Homo sapiens SLMAP (Sarcolemmal membrane-associated protein) [Q14BN4] (entries 1 to 256 of 513)

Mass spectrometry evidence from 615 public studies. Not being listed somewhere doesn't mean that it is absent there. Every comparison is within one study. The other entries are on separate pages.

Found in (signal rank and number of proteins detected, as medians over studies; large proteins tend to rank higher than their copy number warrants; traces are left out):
- colon submucosa/wall [rank 110 of 3000 (1 study)]
- right atrium [rank 230 of 5200 (2 studies, 160 to 300)]
- left atrium [rank 270 of 5300 (1 study)]
- interventricular septum [rank 290 of 5400 (1 study)]
- left ventricle [rank 310 of 5000 (5 studies, 160 to 420)]
- patient-derived tumoroids [rank 400 of 6600 (1 study)]
- appendix [rank 230 of 2000 (1 study)]
- heart left ventricle [rank 340 of 3100 (5 studies, 240 to 530)]
- nasal mucosa [rank 400 of 4000 (1 study)]
- heart [rank 340 of 2800 (5 studies, 280 to 540)]
- right atrial appendage [rank 410 of 3900 (1 study)]
- left atrial appendage [rank 330 of 2200 (1 study)]
- iris [rank 380 of 2800 (1 study)]
- infrarenal aorta [rank 380 of 2300 (1 study)]
- muscle-tendon tissue [rank 430 of 3000 (1 study)]
- femoral artery [rank 500 of 3600 (1 study)]
- testis [rank 520 of 3900 (2 studies, 370 to 670)]
- myocardium [rank 460 of 2800 (1 study)]
- N/TERT-1 keratinocytes [rank 730 of 6900 (1 study)]
- soleus muscle [rank 650 of 4700 (2 studies, 410 to 890)]
- iPSC-derived cardioids [rank 700 of 4600 (1 study)]
- left ventricle myocardium [rank 530 of 2700 (3 studies, 170 to 1300)]
- skeletal muscle fibers [rank 490 of 2200 (7 studies, 170 to 730)]
- synovial membrane [rank 890 of 7000 (1 study)]
- thoracic aorta [rank 910 of 6800 (1 study)]
- intestine [rank 530 of 2200 (1 study)]
- right ventricle myocardium [rank 590 of 2600 (1 study)]
- fibroblastic foci [rank 600 of 2700 (1 study)]
- umbilical artery [rank 260 of 500 (1 study)]
- carotid atherosclerotic plaque [rank 660 of 3000 (2 studies, 360 to 960)]
- cardiac organoids [rank 880 of 5200 (2 studies, 820 to 940)]
- cultured breast cell line [rank 1000 of 6900 (1 study)]
- blood platelets [rank 630 of 2600 (4 studies, 230 to 810)]
- JJN-3 cells [rank 1200 of 8400 (1 study)]
- stem cell-derived cardiomyocyte aggregates [rank 830 of 4000 (1 study)]
- skeletal muscle [rank 620 of 2100 (17 studies, middle half 480 to 950)]
- platelets [rank 790 of 3300 (6 studies, 540 to 1400)]
- foreskin fibroblasts [rank 1200 of 7200 (1 study)]
- tumor [rank 1100 of 6200 (1 study)]
- occipital artery [rank 930 of 4200 (1 study)]
- NCI-H929 cells [rank 1300 of 8500 (1 study)]
- valve interstitial cells [rank 1300 of 7600 (1 study)]
- Burkitt lymphoma tumor [rank 1000 of 4900 (1 study)]
- iPSC-derived cardiomyocytes [rank 990 of 4600 (6 studies, 560 to 3400)]
- urothelial cells [rank 1300 of 7500 (1 study)]
- head and neck squamous cell carcinoma tumor [rank 1400 of 9200 (1 study)]
- olfactory mucosa [rank 860 of 3300 (1 study)]
- urothelial cells (Homo sapiens with BK polyomavirus) [rank 1300 of 7500 (1 study)]
- kidney tubular epithelial cells [rank 1500 of 9200 (1 study)]
- retina [rank 980 of 4100 (2 studies, 870 to 1100)]
- seminal vesicle [rank 660 of 1800 (1 study)]
- ovarian clear cell carcinoma cells [rank 1200 of 6100 (1 study)]
- HFFF-TERT fibroblasts (Homo sapiens with Human betaherpesvirus 5) [rank 1300 of 7000 (2 studies, 1200 to 1400)]
- embryoid bodies [rank 1300 of 7200 (1 study)]
- proximal tubular epithelial cells [rank 1200 of 6400 (1 study)]
- SNU-C5 cells (Homo sapiens with Escherichia coli) [rank 1500 of 9100 (1 study)]
- BT-20 cells [rank 1400 of 8100 (1 study)]
- mural thrombus [rank 660 of 1700 (1 study)]
- RC-K8 cells [rank 1400 of 7800 (1 study)]
- OCI-Ly1 cells [rank 1400 of 7900 (1 study)]
- prostate [rank 810 of 2500 (4 studies, 400 to 2900)]
- visceral adipose tissue [rank 800 of 2500 (1 study)]
- type 2 skeletal muscle fibers [rank 710 of 1900 (1 study)]
- Hs 578T cells [rank 1200 of 5800 (1 study)]
- gastric tumor stroma [rank 650 of 1500 (1 study)]
- mitral valve [rank 910 of 3000 (1 study)]
- temporal artery [rank 1100 of 4200 (1 study)]
- mesenchymal stem cells [rank 1200 of 4800 (4 studies, 860 to 3000)]
- SNU-C5 cells [rank 1500 of 8000 (1 study)]
- fibroblasts (Homo sapiens with Human betaherpesvirus 5) [rank 1400 of 6900 (1 study)]
- LM2 cells [rank 1500 of 7400 (1 study)]
- colon mucosa [rank 1100 of 4200 (3 studies, 650 to 1500)]
- tonsil [rank 1200 of 5000 (1 study)]
- prefrontal cortex [rank 1600 of 8500 (1 study)]
- alveolar type 2 epithelial cells [rank 890 of 2600 (1 study)]
- ARPE-19 cells [rank 1600 of 8300 (1 study)]
- KM12L4a cells [rank 1400 of 5600 (1 study)]
- HFFF2 cells (Homo sapiens with Human betaherpesvirus 5) [rank 1500 of 6800 (1 study)]
- type 1 skeletal muscle fibers [rank 840 of 1900 (1 study)]
- KBM-7 cells [rank 1700 of 7500 (1 study)]
- ileum [rank 1200 of 3500 (1 study)]
- germinal vesicle oocytes [rank 1600 of 6000 (1 study)]
- ERα-CALUX cells [rank 1400 of 4700 (1 study)]
- renal proximal tubular epithelial cells [rank 1800 of 7500 (1 study)]
- pancreatic neuroendocrine neoplasm [rank 1800 of 7000 (1 study)]
- fibroblasts (Homo sapiens with human cytomegalovirus) [rank 1800 of 6600 (1 study)]
- HPAC cells [rank 1700 of 6100 (1 study)]
- iPSC-derived neuronal cells [rank 1900 of 7600 (1 study)]
- renal proximal tubular epithelial cells (Homo sapiens with BK polyomavirus) [rank 1900 of 7500 (1 study)]
- GP2d cells [rank 1800 of 6700 (1 study)]
- K029A cells [rank 1800 of 6600 (1 study)]
- peripheral blood mononuclear cells [rank 1800 of 6300 (3 studies, 690 to 2200)]
- HCCLM3 cells [rank 1700 of 5800 (1 study)]
- neutrophils [rank 1200 of 2900 (3 studies, 720 to 2900)]
- duodenum [rank 800 of 1200 (1 study)]
- exocrine pancreas parenchyma [rank 1800 of 5900 (1 study)]
- colon [rank 1600 of 4400 (7 studies, 230 to 3200)]
- astrocytes [rank 1800 of 5600 (1 study)]
- HFFF-TERT fibroblasts (Homo sapiens with human cytomegalovirus) [rank 2100 of 7300 (1 study)]
- LS180 cells [rank 2600 of 11000 (1 study)]
- AsPC-1 cells [rank 2000 of 6700 (1 study)]
- placental villi [rank 1400 of 3200 (1 study)]
- cervical squamous cell carcinoma cells [rank 2000 of 6300 (1 study)]
- placental villi (Homo sapiens with Zika virus) [rank 1400 of 3200 (1 study)]
- SNU-423 cells [rank 2000 of 6600 (1 study)]
- astrocytes (Homo sapiens with Severe acute respiratory syndrome coronavirus 2) [rank 1900 of 5600 (1 study)]
- A549 cells (Homo sapiens with Influenza A virus) [rank 2400 of 8800 (2 studies, 2200 to 2500)]
- SK-MEL-28 cells [rank 2600 of 11000 (1 study)]
- kidney tubulointerstitium [rank 2100 of 6800 (1 study)]
- astrocytes (Homo sapiens with Human immunodeficiency virus 1 with Severe acute respiratory syndrome coronavirus 2) [rank 1900 of 5600 (1 study)]
- anus [rank 1300 of 2600 (1 study)]
- coronary artery smooth muscle cells [rank 1600 of 3800 (1 study)]
- SU.86.86 cells [rank 2300 of 7900 (1 study)]
- fibroblasts (Homo sapiens with Murine respirovirus) [rank 2200 of 7300 (1 study)]
- OV231 cells [rank 2200 of 7200 (1 study)]
- fibroblasts [rank 2300 of 7300 (3 studies, 1700 to 3500)]
- HCT-15 cells [rank 2100 of 5900 (2 studies, 1400 to 2700)]
- bone marrow plasma cells [rank 2100 of 5900 (1 study)]
- cancer cell lines [rank 2300 of 6900 (2 studies, 2200 to 2300)]
- Ishikawa cells [rank 2300 of 6800 (1 study)]
- Panc 10.05 cells [rank 2100 of 5500 (1 study)]
- esophagus [rank 2200 of 5800 (3 studies, 1700 to 2700)]
- iPSC-derived neural cells [rank 2600 of 8300 (1 study)]
- HT-1080 cells [rank 2700 of 8500 (2 studies, 2100 to 3200)]
- organotypic epidermis [rank 2400 of 6700 (1 study)]
- RKO cells [rank 2500 of 7100 (4 studies, 720 to 3600)]
- EGI-1 cells [rank 2200 of 5800 (1 study)]
- Capan-2 cells [rank 2100 of 4900 (1 study)]
- pancreatic tumor [rank 2700 of 8200 (2 studies, 2400 to 3000)]
- mammary xenograft tumor (Homo sapiens with Mus musculus) [rank 2700 of 8100 (1 study)]
- NALM-6 cells [rank 2700 of 8100 (1 study)]
- OVCAR-8 cells [rank 2400 of 6600 (1 study)]
- MCF7 and T47D cells [rank 2600 of 7400 (1 study)]
- osteosarcoma cells [rank 2500 of 7100 (1 study)]
- MDA-MB-468 cells [rank 2800 of 8800 (2 studies)]
- HFFF2 cells [rank 2500 of 6700 (1 study)]
- osteoblasts [rank 2500 of 7100 (1 study)]
- luminal progenitor cells [rank 2300 of 5800 (1 study)]
- A375 cells [rank 2500 of 6800 (5 studies, 610 to 3900)]
- skin-derived mast cells [rank 1900 of 4100 (1 study)]
- MKN45 cells [rank 1500 of 2400 (1 study)]
- NCI-H1568 cells [rank 2600 of 7200 (1 study)]
- bronchial epithelial cells [rank 2300 of 5500 (1 study)]
- HPAF-II cells [rank 2200 of 4900 (1 study)]
- T-ALL cells [rank 2700 of 7500 (1 study)]
- HLE-B3 cells [rank 2100 of 4600 (1 study)]
- pancreatic islets [rank 2100 of 4700 (1 study)]
- anterior lens capsule [rank 2300 of 5500 (1 study)]
- bronchial epithelial cells (Homo sapiens with Severe acute respiratory syndrome-related coronavirus) [rank 2300 of 5400 (1 study)]
- bronchial epithelial cells (Homo sapiens with Severe acute respiratory syndrome coronavirus 2) [rank 2300 of 5400 (1 study)]
- 1BR3-hTERT cells [rank 2700 of 7400 (1 study)]
- giant cell tumor of bone cells [rank 2700 of 7000 (1 study)]
- iPSC-derived retinal pigment epithelium [rank 2800 of 7600 (1 study)]
- pancreatic cancer cells [rank 2500 of 6300 (3 studies, 2500 to 4300)]
- LS1034 cells [rank 2800 of 7900 (1 study)]
- retinal pigment epithelium [rank 2700 of 7100 (1 study)]
- SW1990 cells [rank 2700 of 7000 (1 study)]
- Flp-In T-REx 293 cells [rank 2900 of 8300 (1 study)]
- gastric cancer cell lines [rank 2800 of 7500 (1 study)]
- LNCaP AI cells [rank 2600 of 6700 (1 study)]
- PEO1 cells [rank 2600 of 6300 (1 study)]
- CA1 region of hippocampus [rank 2400 of 5300 (1 study)]
- blood [rank 1900 of 3400 (1 study)]
- pleura [rank 2400 of 5500 (1 study)]
- TIG-3 cells [rank 2700 of 6700 (1 study)]
- Calu-3 cells (Homo sapiens with Severe acute respiratory syndrome coronavirus 2) [rank 2900 of 7400 (3 studies, 1200 to 4100)]
- TEX cells [rank 2700 of 6800 (1 study)]
- glioma stem cells [rank 3100 of 8500 (2 studies, 2800 to 3400)]
- breast tumor [rank 2300 of 4600 (5 studies, 450 to 4500)]
- 2-cell embryo [rank 2600 of 6100 (1 study)]
- THP-1 cells [rank 2500 of 5400 (6 studies, 880 to 4100)]
- A-498 cells [rank 2900 of 7400 (1 study)]
- breast [rank 2900 of 7300 (1 study)]
- THP-1 macrophages (Homo sapiens with Vaccinia virus) [rank 2900 of 7200 (1 study)]
- bone marrow mesenchymal stem cells [rank 2900 of 7100 (1 study)]
- adrenal gland [rank 2900 of 6900 (2 studies, 2300 to 3500)]
- HaCaT cells (Homo sapiens with Human alphaherpesvirus 1) [rank 2600 of 5800 (1 study)]
- hTERT RPE-1 cells [rank 3100 of 7800 (2 studies, 2500 to 3600)]
- intestinal epithelial cell monolayers [rank 2600 of 5500 (1 study)]
- HEK293T cells (Homo sapiens with Severe acute respiratory syndrome coronavirus 2) [rank 2500 of 5200 (1 study)]
- GSC456 glioblastoma stem cells [rank 2900 of 7000 (1 study)]
- bone marrow mesenchymal stromal cells [rank 2700 of 5800 (1 study)]
- craniopharyngioma [rank 2100 of 3600 (1 study)]
- skin [rank 2400 of 4700 (5 studies, 2000 to 3000)]
- colorectal cancer organoids [rank 2800 of 6300 (2 studies, 2000 to 3700)]
- transplanted colon organoids [rank 2500 of 4700 (1 study)]
- Hep3B2.1-7 cells [rank 2900 of 6600 (1 study)]
- Caco-2 cells (Homo sapiens with Severe acute respiratory syndrome coronavirus 2) [rank 2800 of 6100 (2 studies, 2600 to 3100)]
- MDA-MB-231 cells [rank 2900 of 6400 (11 studies, middle half 2500 to 3600)]
- U1 cells (Homo sapiens with Human immunodeficiency virus 1) [rank 2900 of 6400 (1 study)]
- 22Rv1 cells [rank 3000 of 6700 (3 studies, 1900 to 3300)]
- H4 neuroglioma cells [rank 2200 of 3500 (1 study)]
- embryonic stem cells [rank 3300 of 8100 (4 studies, 2400 to 4700)]
- A549-ACE2 cells [rank 2900 of 6300 (1 study)]
- D283 Med cells [rank 3600 of 9600 (1 study)]
- perirhinal cortex [rank 2600 of 4900 (1 study)]
- CD4+ T cells [rank 3300 of 7700 (1 study)]
- OVCAR-3 cells [rank 3500 of 8700 (2 studies, 2300 to 4700)]
- placenta barrier model [rank 3200 of 7000 (1 study)]
- aortic valve [rank 2300 of 3800 (1 study)]
- lung tumor [rank 3100 of 6600 (3 studies, 3000 to 4800)]
- Caco-2 cells [rank 3200 of 7100 (2 studies, 3100 to 3300)]
- liver [rank 3000 of 6300 (2 studies, 2800 to 3200)]
- liver spheroids [rank 2900 of 5900 (1 study)]
- lung [rank 2900 of 5800 (5 studies, 1600 to 4700)]
- TT cells [rank 3400 of 8100 (1 study)]
- kidney cortex [rank 3000 of 6200 (1 study)]
- Huh7 cells (Homo sapiens with SARS coronavirus) [rank 3100 of 6500 (1 study)]
- intestinal organoid monolayers (Homo sapiens with microbial community) [rank 3100 of 6300 (1 study)]
- blood neutrophils [rank 2600 of 4400 (4 studies, 2300 to 3000)]
- limbal epithelial stem cells [rank 2500 of 4100 (1 study)]
- bile duct [rank 2600 of 4600 (1 study)]
- Calu-3 cells [rank 3300 of 7400 (2 studies, 2600 to 4100)]
- RPTEC/TERT1 cells [rank 2400 of 4000 (1 study)]
- cortical organoids [rank 2900 of 5400 (2 studies, 2100 to 3600)]
- U-937 cells [rank 3100 of 6400 (3 studies, 2200 to 3600)]
- lentoid bodies [rank 3600 of 8700 (1 study)]
- trophoblast stem cells [rank 2600 of 4400 (1 study)]
- RH36 cells [rank 2600 of 4300 (1 study)]
- induced hepatocytes [rank 3000 of 5900 (1 study)]
- 1321N1 cells [rank 4100 of 11000 (1 study)]
- T-REx-293 cells [rank 3700 of 8900 (1 study)]
- HEK293 cells [rank 3400 of 7100 (23 studies, middle half 2700 to 4300)]
- iPSC-derived cortical neurons [rank 2700 of 4600 (1 study)]
- keratinocytes [rank 2500 of 4000 (3 studies, 1600 to 2800)]
- dental pulp stem cells [rank 2600 of 4400 (1 study)]
- honeycomb cyst airway [rank 2400 of 3500 (1 study)]
- cultured cancer cells [rank 3600 of 8300 (1 study)]
- RPMI-8226 cells [rank 3200 of 6200 (2 studies, 2900 to 3400)]
- SUM159PT cells [rank 3400 of 7200 (1 study)]
- NB4 cells [rank 3100 of 6000 (1 study)]
- KCNR cells [rank 3800 of 8700 (1 study)]
- kidney [rank 3000 of 5400 (2 studies, 2800 to 3100)]
- iPSC-derived astrocytes (Homo sapiens with JC polyomavirus) [rank 3500 of 7600 (1 study)]
- Mono-Mac-6 cells [rank 3100 of 6000 (1 study)]
- enteroids [rank 3200 of 6300 (1 study)]
- A549-ACE2 cells (Homo sapiens with Severe acute respiratory syndrome coronavirus 2) [rank 3200 of 6000 (2 studies, 2900 to 3400)]
- HEK293T cells [rank 3200 of 6300 (23 studies, middle half 2700 to 4000)]
- HL-60 cells [rank 3100 of 5700 (1 study)]
- low-grade serous ovarian carcinoma cell lines [rank 3000 of 5500 (1 study)]
- HAP1 cells [rank 3500 of 7100 (7 studies, 960 to 4600)]
- PSN1 cells [rank 3900 of 8900 (1 study)]
- K562 cells [rank 3500 of 7200 (12 studies, middle half 2300 to 4100)]
- SH-SY5Y cells [rank 3700 of 8000 (10 studies, middle half 3300 to 4300)]
- MCF10A cells [rank 3500 of 7300 (4 studies, 3000 to 4900)]
- prostate cancer organoids [rank 3500 of 7100 (1 study)]
- cerebral cortex [rank 3200 of 6200 (2 studies, 2900 to 3600)]
- BT-549 cells [rank 3500 of 7200 (2 studies, 3100 to 3900)]
- EBC-1 cells [rank 2900 of 5000 (2 studies, 1800 to 4000)]
- colorectal tumor [rank 2600 of 4000 (5 studies, 1700 to 3200)]
- hippocampus [rank 2900 of 4700 (2 studies, 2700 to 3000)]
- HK-2 cells (Homo sapiens with Severe acute respiratory syndrome coronavirus 2) [rank 2700 of 4300 (1 study)]
- Huh7 cells [rank 3600 of 7600 (7 studies, 1800 to 5600)]
- HaCaT cells [rank 3900 of 8400 (3 studies, 2700 to 5500)]
- cancer-associated fibroblasts [rank 3500 of 6700 (2 studies, 2300 to 4600)]
- MAST109 cells [rank 4000 of 8700 (1 study)]